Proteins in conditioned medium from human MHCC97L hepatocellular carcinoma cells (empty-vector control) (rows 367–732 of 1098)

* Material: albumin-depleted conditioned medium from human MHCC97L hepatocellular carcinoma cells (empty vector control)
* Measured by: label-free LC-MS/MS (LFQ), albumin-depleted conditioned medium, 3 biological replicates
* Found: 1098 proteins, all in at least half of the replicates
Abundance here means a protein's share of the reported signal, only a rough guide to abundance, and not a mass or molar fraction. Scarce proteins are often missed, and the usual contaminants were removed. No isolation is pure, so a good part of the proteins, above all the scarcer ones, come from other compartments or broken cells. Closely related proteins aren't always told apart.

| gene | name | share (ppm) | found in |
| --- | --- | --- | --- |
| GOT2 | Aspartate aminotransferase, mitochondrial | 260 | 3/3 |
| NT5C | 5'(3')-deoxyribonucleotidase, cytosolic type | 260 | 3/3 |
| CAPZA1 | F-actin-capping protein subunit alpha-1 | 250 | 3/3 |
| TUBB4B/TUBB4A | Tubulin beta-4B chain | 250 | 3/3 |
| PHPT1 | 14 kDa phosphohistidine phosphatase | 250 | 3/3 |
| NEU1 | Sialidase-1 | 250 | 3/3 |
| ELOB | Elongin-B | 250 | 3/3 |
| LDLR | Low-density lipoprotein receptor | 250 | 3/3 |
| RANGAP1 | Ran GTPase-activating protein 1 | 250 | 3/3 |
| SDF4 | 45 kDa calcium-binding protein | 250 | 3/3 |
| GALM | Galactose mutarotase | 250 | 3/3 |
| RNPEP | Aminopeptidase B | 250 | 3/3 |
| LACTB2 | Endoribonuclease LACTB2 | 240 | 3/3 |
| UBE2V1 | Ubiquitin-conjugating enzyme E2 variant 1 | 240 | 3/3 |
| RCN1 | Reticulocalbin-1 | 240 | 3/3 |
| THOP1 | Thimet oligopeptidase | 240 | 3/3 |
| DYNLL1 | Dynein light chain 1, cytoplasmic | 240 | 3/3 |
| RPS12 | Small ribosomal subunit protein eS12 | 230 | 3/3 |
| AKR1C2 | Aldo-keto reductase family 1 member C2 | 230 | 3/3 |
| APP | Amyloid-beta precursor protein | 230 | 3/3 |
| ABHD14B | Putative protein-lysine deacylase ABHD14B | 230 | 3/3 |
| IDH1 | Isocitrate dehydrogenase [NADP] cytoplasmic | 230 | 3/3 |
| TES | Testin | 230 | 3/3 |
| ARMC10 | Armadillo repeat-containing protein 10 | 230 | 3/3 |
| GCSH | Glycine cleavage system H protein, mitochondrial | 230 | 3/3 |
| NIT2 | Omega-amidase NIT2 | 230 | 3/3 |
| SUMO1P1/SUMO1 | Small ubiquitin-related modifier 5 | 230 | 2/3 |
| CAP1 | Adenylyl cyclase-associated protein 1 | 230 | 3/3 |
| HSPE1 | 10 kDa heat shock protein, mitochondrial | 230 | 3/3 |
| NAPA | Alpha-soluble NSF attachment protein | 230 | 3/3 |
| PLIN3 | Perilipin-3 | 230 | 3/3 |
| ALDH2 | Aldehyde dehydrogenase, mitochondrial | 230 | 3/3 |
| BCCIP | BRCA2 and CDKN1A-interacting protein | 220 | 3/3 |
| ATOX1 | Copper transport protein ATOX1 | 220 | 3/3 |
| GCHFR | GTP cyclohydrolase 1 feedback regulatory protein | 220 | 3/3 |
| PFAS | Phosphoribosylformylglycinamidine synthase | 220 | 3/3 |
| MVP | Major vault protein | 220 | 3/3 |
| GALK2 | N-acetylgalactosamine kinase | 220 | 3/3 |
| UBA2 | SUMO-activating enzyme subunit 2 | 220 | 3/3 |
| PREP | Prolyl endopeptidase | 220 | 3/3 |
| IPO9 | Importin-9 | 220 | 3/3 |
| NLN | Neurolysin, mitochondrial | 220 | 3/3 |
| SAFB2 | Scaffold attachment factor B2 | 220 | 3/3 |
| DERA | Deoxyribose-phosphate aldolase | 210 | 3/3 |
| NUCB2 | Nucleobindin-2 | 210 | 3/3 |
| RNASET2 | Ribonuclease T2 | 210 | 3/3 |
| USP5 | Ubiquitin carboxyl-terminal hydrolase 5 | 210 | 3/3 |
| BOLA2 | BolA-like protein 2 | 210 | 3/3 |
| ARSA | Arylsulfatase A | 210 | 3/3 |
| GDI1 | Rab GDP dissociation inhibitor alpha | 210 | 3/3 |
| ATP1A1 | Sodium/potassium-transporting ATPase subunit alpha-1 | 210 | 3/3 |
| FAH | Fumarylacetoacetase | 210 | 3/3 |
| NOMO2/NOMO3/NOMO1 | BOS complex subunit NOMO2 | 210 | 3/3 |
| APEH | Acylamino-acid-releasing enzyme | 210 | 3/3 |
| MAP4 | Microtubule-associated protein 4 | 210 | 3/3 |
| PPIL1 | Peptidyl-prolyl cis-trans isomerase-like 1 | 210 | 3/3 |
| IDS | Iduronate 2-sulfatase | 200 | 3/3 |
| PFN2 | Profilin-2 | 200 | 3/3 |
| CANX | Calnexin | 200 | 3/3 |
| HMGA1 | High mobility group protein HMG-I/HMG-Y | 200 | 2/3 |
| EIF3B | Eukaryotic translation initiation factor 3 subunit B | 200 | 3/3 |
| UGDH | UDP-glucose 6-dehydrogenase | 200 | 3/3 |
| NT5C3A | Cytosolic 5'-nucleotidase 3A | 200 | 3/3 |
| STIP1 | Stress-induced-phosphoprotein 1 | 200 | 3/3 |
| ARMT1 | Damage-control phosphatase ARMT1 | 200 | 3/3 |
| VPS29 | Vacuolar protein sorting-associated protein 29 | 190 | 3/3 |
| LGALS3 | Galectin-3 | 190 | 3/3 |
| CHCHD4 | Mitochondrial intermembrane space import and assembly protein 40 | 190 | 3/3 |
| LAMC1 | Laminin subunit gamma-1 | 190 | 3/3 |
| LDHA | L-lactate dehydrogenase A chain | 190 | 3/3 |
| PAFAH1B2 | Platelet-activating factor acetylhydrolase IB subunit alpha2 | 190 | 3/3 |
| GART | Trifunctional purine biosynthetic protein adenosine-3 | 190 | 3/3 |
| DNPEP | Aspartyl aminopeptidase | 190 | 3/3 |
| ATP2B1 | Plasma membrane calcium-transporting ATPase 1 | 190 | 3/3 |
| ACTL6A | Actin-like protein 6A | 190 | 3/3 |
| NDUFAB1 | Acyl carrier protein, mitochondrial | 190 | 2/3 |
| ANK3 | Ankyrin-3 | 190 | 2/3 |
| COPG1 | Coatomer subunit gamma-1 | 190 | 3/3 |
| ENO2 | Gamma-enolase | 180 | 3/3 |
| MARCKSL1 | MARCKS-related protein | 180 | 3/3 |
| PPP3CA/PPP3CB | Protein phosphatase 3 catalytic subunit alpha | 180 | 3/3 |
| GLUL | Glutamine synthetase | 180 | 3/3 |
| NT5DC1 | 5'-nucleotidase domain-containing protein 1 | 180 | 3/3 |
| EFNB1 | Ephrin-B1 | 180 | 3/3 |
| INPP1 | Inositol polyphosphate 1-phosphatase | 180 | 3/3 |
| EIF4B | Eukaryotic translation initiation factor 4B | 180 | 3/3 |
| CPNE8 | Copine-8 | 180 | 3/3 |
| ULBP2 | UL16-binding protein 2 | 170 | 3/3 |
| DYNLRB1 | Dynein light chain roadblock-type 1 | 170 | 3/3 |
| PRKAR1A | cAMP-dependent protein kinase type I-alpha regulatory subunit | 170 | 3/3 |
| HSP90B1 | Endoplasmin | 170 | 3/3 |
| QSOX2 | Sulfhydryl oxidase 2 | 170 | 3/3 |
| SRP9 | Signal recognition particle 9 kDa protein | 170 | 3/3 |
| NECTIN2 | Nectin-2 | 170 | 3/3 |
| ATRN | Attractin | 170 | 3/3 |
| ALDH16A1 | Aldehyde dehydrogenase family 16 member A1 | 170 | 3/3 |
| BAG3 | BAG family molecular chaperone regulator 3 | 170 | 3/3 |
| LRP8 | Low-density lipoprotein receptor-related protein 8 | 160 | 3/3 |
| DDAH2 | Putative hydrolase DDAH2 | 160 | 3/3 |
| CDH17 | Cadherin-17 | 160 | 3/3 |
| ATP5F1B | ATP synthase F(1) complex subunit beta, mitochondrial | 160 | 3/3 |
| ADAM10 | Disintegrin and metalloproteinase domain-containing protein 10 | 160 | 3/3 |
| PSMD2 | 26S proteasome non-ATPase regulatory subunit 2 | 160 | 3/3 |
| HSPG2 | Basement membrane-specific heparan sulfate proteoglycan core protein | 160 | 3/3 |
| HDHD2 | Haloacid dehalogenase-like hydrolase domain-containing protein 2 | 160 | 3/3 |
| TIGAR | Fructose-2,6-bisphosphatase TIGAR | 160 | 3/3 |
| SNCG | Gamma-synuclein | 160 | 3/3 |
| RAC1 | Ras-related C3 botulinum toxin substrate 1 | 160 | 3/3 |
| LSM2 | U6 snRNA-associated Sm-like protein LSm2 | 160 | 3/3 |
| NUP37 | Nucleoporin Nup37 | 160 | 3/3 |
| PBDC1 | Protein PBDC1 | 150 | 3/3 |
| GRN | Progranulin | 150 | 3/3 |
| TPT1 | Translationally-controlled tumor protein | 150 | 3/3 |
| TUBA1B | Tubulin alpha-1B chain | 150 | 3/3 |
| PPP6R3 | Serine/threonine-protein phosphatase 6 regulatory subunit 3 | 150 | 3/3 |
| MRI1 | Methylthioribose-1-phosphate isomerase | 150 | 3/3 |
| AHNAK | Neuroblast differentiation-associated protein AHNAK | 150 | 3/3 |
| RAB11B/RAB11A | Ras-related protein Rab-11B | 150 | 3/3 |
| EIF5A/EIF5AL1/EIF5A2 | Eukaryotic translation initiation factor 5A-1 | 150 | 3/3 |
| DPYSL2 | Dihydropyrimidinase-related protein 2 | 150 | 3/3 |
| GRB2 | Growth factor receptor-bound protein 2 | 150 | 3/3 |
| SUPT5H | Transcription elongation factor SPT5 | 150 | 3/3 |
| SLC12A2 | Solute carrier family 12 member 2 | 150 | 3/3 |
| FAM3C | Protein FAM3C | 150 | 3/3 |
| LYPLA1 | Acyl-protein thioesterase 1 | 150 | 3/3 |
| COX17 | Cytochrome c oxidase copper chaperone | 150 | 3/3 |
| PDCD6 | Programmed cell death protein 6 | 150 | 3/3 |
| ICOSLG | ICOS ligand | 150 | 2/3 |
| DDAH1 | N(G),N(G)-dimethylarginine dimethylaminohydrolase 1 | 140 | 3/3 |
| OPLAH | 5-oxoprolinase | 140 | 3/3 |
| GM2A | Ganglioside GM2 activator | 140 | 3/3 |
| NAGK | N-acetyl-D-glucosamine kinase | 140 | 3/3 |
| RAB6A/RAB6B/RAB39A | Ras-related protein Rab-6A | 140 | 2/3 |
| ICAM1 | Intercellular adhesion molecule 1 | 140 | 3/3 |
| HYOU1 | Hypoxia up-regulated protein 1 | 140 | 3/3 |
| GSTT2B/GSTT2 | Glutathione S-transferase theta-2B | 140 | 3/3 |
| JPT1 | Jupiter microtubule associated homolog 1 | 140 | 3/3 |
| PSME1 | Proteasome activator complex subunit 1 | 140 | 3/3 |
| STMN1 | Stathmin | 140 | 3/3 |
| HSBP1 | Heat shock factor-binding protein 1 | 140 | 2/3 |
| FLRT3 | Leucine-rich repeat transmembrane protein FLRT3 | 140 | 3/3 |
| CEACAM5 | Cell adhesion molecule CEACAM5 | 140 | 3/3 |
| MSN | Moesin | 130 | 3/3 |
| CRK | Adapter molecule crk | 130 | 3/3 |
| NIBAN2 | Protein Niban 2 | 130 | 2/3 |
| DLD | Dihydrolipoyl dehydrogenase, mitochondrial | 130 | 3/3 |
| ACIN1 | Apoptotic chromatin condensation inducer in the nucleus | 130 | 3/3 |
| MAT2A | S-adenosylmethionine synthase isoform type-2 | 130 | 3/3 |
| CTSS | Cathepsin S | 130 | 3/3 |
| TBL1XR1 | F-box-like/WD repeat-containing protein TBL1XR1 | 130 | 3/3 |
| SERPINA6 | Corticosteroid-binding globulin | 130 | 3/3 |
| RACK1 | Small ribosomal subunit protein RACK1 | 130 | 3/3 |
| TPM1 | Tropomyosin alpha-1 chain | 130 | 3/3 |
| ITM2B | Integral membrane protein 2B | 130 | 3/3 |
| OSTF1 | Osteoclast-stimulating factor 1 | 130 | 3/3 |
| PPP2CA/PPP2CB | Serine/threonine-protein phosphatase 2A catalytic subunit alpha isoform | 130 | 3/3 |
| NAP1L1 | Nucleosome assembly protein 1-like 1 | 130 | 3/3 |
| CHORDC1 | Cysteine and histidine-rich domain-containing protein 1 | 130 | 3/3 |
| PDIA4 | Protein disulfide-isomerase A4 | 130 | 3/3 |
| EIF4EBP1 | Eukaryotic translation initiation factor 4E-binding protein 1 | 130 | 3/3 |
| PFDN2 | Prefoldin subunit 2 | 130 | 3/3 |
| SRC | Proto-oncogene tyrosine-protein kinase Src | 130 | 3/3 |
| HAT1 | Histone acetyltransferase type B catalytic subunit | 120 | 3/3 |
| PRDX5 | Peroxiredoxin-5, mitochondrial | 120 | 3/3 |
| EPHX1 | Epoxide hydrolase 1 | 120 | 3/3 |
| CIAO1 | Probable cytosolic iron-sulfur protein assembly protein CIAO1 | 120 | 3/3 |
| PAK2/PAK3 | Serine/threonine-protein kinase PAK 2 | 120 | 3/3 |
| DDC | Aromatic-L-amino-acid decarboxylase | 120 | 3/3 |
| SMPDL3A | Cyclic GMP-AMP phosphodiesterase SMPDL3A | 120 | 3/3 |
| NHERF1 | Na(+)/H(+) exchange regulatory cofactor NHE-RF1 | 120 | 3/3 |
| HNRNPUL2 | Heterogeneous nuclear ribonucleoprotein U-like protein 2 | 120 | 3/3 |
| RPIA | Ribose-5-phosphate isomerase | 120 | 3/3 |
| APIP | Methylthioribulose-1-phosphate dehydratase | 120 | 3/3 |
| SEPTIN9 | Septin-9 | 120 | 3/3 |
| LRRFIP1 | Leucine-rich repeat flightless-interacting protein 1 | 120 | 3/3 |
| PSME2 | Proteasome activator complex subunit 2 | 120 | 3/3 |
| GORASP2 | Golgi reassembly-stacking protein 2 | 120 | 3/3 |
| ARCN1 | Coatomer subunit delta | 120 | 3/3 |
| SEC13 | Protein SEC13 homolog | 120 | 3/3 |
| STRAP | Serine-threonine kinase receptor-associated protein | 120 | 3/3 |
| MARCKS | Myristoylated alanine-rich C-kinase substrate | 120 | 3/3 |
| NAGA | Alpha-N-acetylgalactosaminidase | 120 | 3/3 |
| UBAP2L | Ubiquitin-associated protein 2-like | 120 | 3/3 |
| CLSTN1 | Calsyntenin-1 | 120 | 3/3 |
| PPP6C | Serine/threonine-protein phosphatase 6 catalytic subunit | 110 | 3/3 |
| NMI | N-myc-interactor | 110 | 3/3 |
| HNRNPH1 | Heterogeneous nuclear ribonucleoprotein H | 110 | 3/3 |
| TNFRSF1A | Tumor necrosis factor receptor superfamily member 1A | 110 | 3/3 |
| HGD | Homogentisate 1,2-dioxygenase | 110 | 3/3 |
| DSTN | Destrin | 110 | 2/3 |
| IQGAP1 | Ras GTPase-activating-like protein IQGAP1 | 110 | 3/3 |
| ACBD3 | Golgi resident protein GCP60 | 110 | 3/3 |
| TPD52L2 | Tumor protein D54 | 110 | 3/3 |
| IRGQ | Immunity-related GTPase family Q protein | 110 | 3/3 |
| KTN1 | Kinectin | 110 | 3/3 |
| U2AF2 | Splicing factor U2AF 65 kDa subunit | 110 | 3/3 |
| POLR2H | DNA-directed RNA polymerases I, II, and III subunit RPABC3 | 110 | 3/3 |
| LRP6 | Low-density lipoprotein receptor-related protein 6 | 110 | 3/3 |
| CCT8 | T-complex protein 1 subunit theta | 110 | 3/3 |
| PNPO | Pyridoxine-5'-phosphate oxidase | 110 | 3/3 |
| SGTA | Small glutamine-rich tetratricopeptide repeat-containing protein alpha | 110 | 3/3 |
| PSMD10 | 26S proteasome non-ATPase regulatory subunit 10 | 110 | 3/3 |
| SERBP1 | SERPINE1 mRNA-binding protein 1 | 110 | 3/3 |
| REXO2 | Oligoribonuclease, mitochondrial | 110 | 3/3 |
| TKFC | Triokinase/FMN cyclase | 110 | 3/3 |
| ECH1 | Delta(3,5)-Delta(2,4)-dienoyl-CoA isomerase, mitochondrial | 110 | 3/3 |
| ADAM15 | Disintegrin and metalloproteinase domain-containing protein 15 | 110 | 3/3 |
| TTLL12 | Tubulin--tyrosine ligase-like protein 12 | 110 | 3/3 |
| PDAP1 | 28 kDa heat- and acid-stable phosphoprotein | 110 | 3/3 |
| ZPR1 | Zinc finger protein ZPR1 | 110 | 3/3 |
| NANS | N-acetylneuraminate-9-phosphate synthase | 110 | 3/3 |
| EFTUD2 | 116 kDa U5 small nuclear ribonucleoprotein component | 110 | 3/3 |
| RPSA | Small ribosomal subunit protein uS2 | 110 | 3/3 |
| LAMP1 | Lysosome-associated membrane glycoprotein 1 | 110 | 2/3 |
| GANAB | Neutral alpha-glucosidase AB | 110 | 3/3 |
| CFL2 | Cofilin-2 | 110 | 2/3 |
| NRDC | Nardilysin | 100 | 3/3 |
| EIF2B1 | Translation initiation factor eIF2B subunit alpha | 100 | 3/3 |
| HNRNPK | Heterogeneous nuclear ribonucleoprotein K | 100 | 3/3 |
| PPA1 | Inorganic pyrophosphatase | 100 | 3/3 |
| HUWE1 | E3 ubiquitin-protein ligase HUWE1 | 100 | 3/3 |
| IPO5 | Importin-5 | 100 | 3/3 |
| ERAP1 | Endoplasmic reticulum aminopeptidase 1 | 100 | 3/3 |
| ATP1B1 | Sodium/potassium-transporting ATPase subunit beta-1 | 100 | 3/3 |
| HSPA9 | Stress-70 protein, mitochondrial | 100 | 3/3 |
| IFT25 | Intraflagellar transport protein 25 homolog | 100 | 3/3 |
| TAF15 | TATA-binding protein-associated factor 2N | 100 | 3/3 |
| CCT3 | T-complex protein 1 subunit gamma | 100 | 3/3 |
| PACSIN2 | Protein kinase C and casein kinase substrate in neurons protein 2 | 100 | 3/3 |
| ERP44 | Endoplasmic reticulum resident protein 44 | 100 | 3/3 |
| TOLLIP | Toll-interacting protein | 100 | 3/3 |
| LAP3 | Cytosol aminopeptidase | 100 | 3/3 |
| BCAP31 | B-cell receptor-associated protein 31 | 99 | 2/3 |
| LRP1 | Prolow-density lipoprotein receptor-related protein 1 | 99 | 3/3 |
| PCYT2 | Ethanolamine-phosphate cytidylyltransferase | 99 | 3/3 |
| ECI1 | Enoyl-CoA delta isomerase 1, mitochondrial | 98 | 3/3 |
| ALDH3A1 | Aldehyde dehydrogenase, dimeric NADP-preferring | 98 | 3/3 |
| PDLIM1 | PDZ and LIM domain protein 1 | 98 | 3/3 |
| MMP7 | Matrilysin | 97 | 3/3 |
| GLB1 | Beta-galactosidase | 96 | 3/3 |
| NDRG1 | Protein NDRG1 | 95 | 3/3 |
| NME2/NME2P1 | Nucleoside diphosphate kinase B | 95 | 3/3 |
| EZR | Ezrin | 94 | 3/3 |
| ZC3H15 | Zinc finger CCCH domain-containing protein 15 | 94 | 3/3 |
| DPP4 | Dipeptidyl peptidase 4 | 94 | 3/3 |
| MANBA | Beta-mannosidase | 94 | 3/3 |
| PPIB | Peptidyl-prolyl cis-trans isomerase B | 93 | 3/3 |
| LSM8 | U6 snRNA-associated Sm-like protein LSm8 | 93 | 3/3 |
| NUMA1 | Nuclear mitotic apparatus protein 1 | 93 | 3/3 |
| EEF2 | Elongation factor 2 | 93 | 3/3 |
| SRRM2 | Serine/arginine repetitive matrix protein 2 | 92 | 3/3 |
| C1R | Complement C1r subcomponent | 92 | 3/3 |
| LIMA1 | LIM domain and actin-binding protein 1 | 91 | 3/3 |
| TCP1 | T-complex protein 1 subunit alpha | 91 | 3/3 |
| SAE1 | SUMO-activating enzyme subunit 1 | 90 | 3/3 |
| PYCARD | Apoptosis-associated speck-like protein containing a CARD | 90 | 3/3 |
| LAMA5 | Laminin subunit alpha-5 | 90 | 3/3 |
| PDXP | Chronophin | 89 | 3/3 |
| CAPG | Macrophage-capping protein | 89 | 3/3 |
| RCN2 | Reticulocalbin-2 | 89 | 3/3 |
| SIAE | Sialate O-acetylesterase | 88 | 3/3 |
| PLA2G15 | Lysosomal phospholipase A and acyltransferase | 88 | 3/3 |
| PTBP1 | Polypyrimidine tract-binding protein 1 | 88 | 3/3 |
| ADH5 | Alcohol dehydrogenase class-3 | 88 | 3/3 |
| ITGB1 | Integrin beta-1 | 87 | 3/3 |
| PPP4C | Serine/threonine-protein phosphatase 4 catalytic subunit | 87 | 2/3 |
| WDR12 | Ribosome biogenesis protein WDR12 | 87 | 3/3 |
| SF3B2 | Splicing factor 3B subunit 2 | 87 | 3/3 |
| GNB2 | Guanine nucleotide-binding protein G(I)/G(S)/G(T) subunit beta-2 | 87 | 3/3 |
| XPNPEP1 | Xaa-Pro aminopeptidase 1 | 87 | 3/3 |
| USO1 | General vesicular transport factor p115 | 87 | 3/3 |
| PYGB | Glycogen phosphorylase, brain form | 86 | 3/3 |
| PRDX4 | Peroxiredoxin-4 | 86 | 3/3 |
| HINT2 | Adenosine 5'-monophosphoramidase HINT2 | 86 | 3/3 |
| TP53BP1 | TP53-binding protein 1 | 85 | 3/3 |
| COL6A2 | Collagen alpha-2(VI) chain | 85 | 3/3 |
| TIMP1 | Metalloproteinase inhibitor 1 | 85 | 3/3 |
| NCR3LG1 | Natural cytotoxicity triggering receptor 3 ligand 1 | 84 | 2/3 |
| SETD7 | Histone-lysine N-methyltransferase SETD7 | 84 | 3/3 |
| PUF60 | Poly(U)-binding-splicing factor PUF60 | 83 | 3/3 |
| ADI1 | Acireductone dioxygenase | 83 | 3/3 |
| PRMT1 | Protein arginine N-methyltransferase 1 | 83 | 3/3 |
| GNPDA2 | Glucosamine-6-phosphate deaminase 2 | 83 | 3/3 |
| PCBP1 | Poly(rC)-binding protein 1 | 82 | 3/3 |
| NQO2 | Ribosyldihydronicotinamide dehydrogenase [quinone] | 82 | 3/3 |
| MDH2 | Malate dehydrogenase, mitochondrial | 81 | 3/3 |
| MAN1A1 | Mannosyl-oligosaccharide 1,2-alpha-mannosidase IA | 81 | 3/3 |
| PRKDC | DNA-dependent protein kinase catalytic subunit | 81 | 3/3 |
| WDR44 | WD repeat-containing protein 44 | 81 | 3/3 |
| LAMA4 | Laminin subunit alpha-4 | 81 | 3/3 |
| CAPN2 | Calpain-2 catalytic subunit | 81 | 3/3 |
| CZIB | CXXC motif containing zinc binding protein | 80 | 2/3 |
| SPAG9 | C-Jun-amino-terminal kinase-interacting protein 4 | 80 | 2/3 |
| KITLG | Kit ligand | 80 | 3/3 |
| NSFL1C | NSFL1 cofactor p47 | 80 | 3/3 |
| WASHC2A | WASH complex subunit 2A | 80 | 3/3 |
| NCL | Nucleolin | 79 | 3/3 |
| ZNF428 | Zinc finger protein 428 | 79 | 3/3 |
| CTSA | Lysosomal protective protein | 79 | 3/3 |
| NAGLU | Alpha-N-acetylglucosaminidase | 79 | 3/3 |
| CCT6A | T-complex protein 1 subunit zeta | 79 | 3/3 |
| CASTOR2 | Cytosolic arginine sensor for mTORC1 subunit 2 | 78 | 3/3 |
| QNG1 | Queuosine 5'-phosphate N-glycosylase/hydrolase | 77 | 3/3 |
| CCT2 | T-complex protein 1 subunit beta | 76 | 3/3 |
| MSRA | Mitochondrial peptide methionine sulfoxide reductase | 76 | 3/3 |
| RSU1 | Ras suppressor protein 1 | 76 | 2/3 |
| CEACAM1 | Cell adhesion molecule CEACAM1 | 76 | 2/3 |
| RNF213 | E3 ubiquitin-protein ligase RNF213 | 76 | 2/3 |
| RTRAF | RNA transcription, translation and transport factor protein | 76 | 3/3 |
| VAPA | Vesicle-associated membrane protein-associated protein A | 76 | 3/3 |
| SPINT1 | Kunitz-type protease inhibitor 1 | 76 | 3/3 |
| CDV3 | Protein CDV3 homolog | 76 | 3/3 |
| UBE2M | NEDD8-conjugating enzyme Ubc12 | 76 | 3/3 |
| PSMD9 | 26S proteasome non-ATPase regulatory subunit 9 | 75 | 2/3 |
| CAVIN2 | Caveolae-associated protein 2 | 75 | 3/3 |
| NUDCD1 | NudC domain-containing protein 1 | 74 | 3/3 |
| DCBLD2 | Discoidin, CUB and LCCL domain-containing protein 2 | 74 | 3/3 |
| APLP2 | Amyloid beta precursor like protein 2 | 74 | 3/3 |
| RBBP9 | Serine hydrolase RBBP9 | 74 | 3/3 |
| PSMB8 | Proteasome subunit beta type-8 | 74 | 3/3 |
| ETFA | Electron transfer flavoprotein subunit alpha, mitochondrial | 74 | 2/3 |
| IGFBP1 | Insulin-like growth factor-binding protein 1 | 73 | 3/3 |
| TNKS1BP1 | 182 kDa tankyrase-1-binding protein | 73 | 3/3 |
| IAH1 | Isoamyl acetate-hydrolyzing esterase 1 homolog | 73 | 3/3 |
| RAP1B/RAP1BL/RAP1A | Ras-related protein Rap-1b | 73 | 3/3 |
| PDIA3 | Protein disulfide-isomerase A3 | 73 | 3/3 |
| EEA1 | Early endosome antigen 1 | 73 | 3/3 |
| PGM3 | Phosphoacetylglucosamine mutase | 72 | 2/3 |
| ADPRS | ADP-ribosylhydrolase ARH3 | 72 | 3/3 |
| JPT2 | Jupiter microtubule associated homolog 2 | 72 | 3/3 |
| ORM1 | Alpha-1-acid glycoprotein 1 | 71 | 3/3 |
| COPE | Coatomer subunit epsilon | 71 | 3/3 |
| FXN | Frataxin, mitochondrial | 71 | 3/3 |
| THBS1 | Thrombospondin-1 | 71 | 3/3 |
| MAT2B | Methionine adenosyltransferase 2 subunit beta | 70 | 3/3 |
| FUBP1 | Far upstream element-binding protein 1 | 70 | 2/3 |
| IMPA2 | Inositol monophosphatase 2 | 70 | 3/3 |
| LYPLA2 | Acyl-protein thioesterase 2 | 70 | 3/3 |
| SEMA4B | Semaphorin-4B | 70 | 2/3 |
| WARS1 | Tryptophan--tRNA ligase, cytoplasmic | 70 | 2/3 |
| IGSF8 | Immunoglobulin superfamily member 8 | 69 | 3/3 |
| IPO7 | Importin-7 | 68 | 3/3 |
| ITPA | Inosine triphosphate pyrophosphatase | 68 | 2/3 |
| IDI1 | Isopentenyl-diphosphate Delta-isomerase 1 | 67 | 3/3 |
| L3HYPDH | Trans-3-hydroxy-L-proline dehydratase | 67 | 3/3 |
| UFC1 | Ubiquitin-fold modifier-conjugating enzyme 1 | 67 | 3/3 |
| VPS35 | Vacuolar protein sorting-associated protein 35 | 67 | 3/3 |
| PPP1CB | Serine/threonine-protein phosphatase PP1-beta catalytic subunit | 67 | 3/3 |
| CD2AP | CD2-associated protein | 66 | 3/3 |
| ACP1 | Low molecular weight phosphotyrosine protein phosphatase | 66 | 3/3 |
| ISG15 | Ubiquitin-like protein ISG15 | 66 | 2/3 |
| RAN | GTP-binding nuclear protein Ran | 66 | 3/3 |
| SHTN1 | Shootin-1 | 66 | 3/3 |
| RPS2 | Small ribosomal subunit protein uS5 | 66 | 3/3 |
| DCTN2 | Dynactin subunit 2 | 66 | 3/3 |
| ACTR3 | Actin-related protein 3 | 66 | 3/3 |
| UBE2R2 | Ubiquitin-conjugating enzyme E2 R2 | 65 | 3/3 |
| MAP1A | Microtubule-associated protein 1A | 65 | 3/3 |
| SLC25A5 | ADP/ATP translocase 2 | 65 | 3/3 |
| TRIM28 | Transcription intermediary factor 1-beta | 65 | 3/3 |
| KIF23 | Kinesin-like protein KIF23 | 65 | 3/3 |
| CAPN1 | Calpain-1 catalytic subunit | 65 | 3/3 |
| MAN2B2 | Epididymis-specific alpha-mannosidase | 64 | 3/3 |
| PPP6R1 | Serine/threonine-protein phosphatase 6 regulatory subunit 1 | 64 | 3/3 |
| EPB41L2 | Band 4.1-like protein 2 | 64 | 3/3 |
| CLN5 | Bis(monoacylglycero)phosphate synthase CLN5 | 63 | 3/3 |